== Rattus norvegicus ENSRNOG00000065855 Ig-like domain-containing protein ==

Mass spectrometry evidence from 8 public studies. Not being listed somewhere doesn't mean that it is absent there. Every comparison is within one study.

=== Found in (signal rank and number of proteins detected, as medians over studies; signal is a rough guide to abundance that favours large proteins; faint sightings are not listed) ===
* intestinal fluid | rank 110 of 480 (1 study)
* cerebrospinal fluid | rank 240 of 730 (2 studies, 240 to 250)
* urine | rank 560 of 1900 (1 study)
* heart | rank 1400 of 4600 (3 studies, 810 to 3500)

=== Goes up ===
* 3 h after oleic acid vs before treatment, in lung tissue of rats: 5x (n=3)
* 6 h after oleic acid vs before treatment, in lung tissue of rats: 4.8x (n=3)
* 24 h after oleic acid vs before treatment, in lung tissue of rats: 4x (n=3)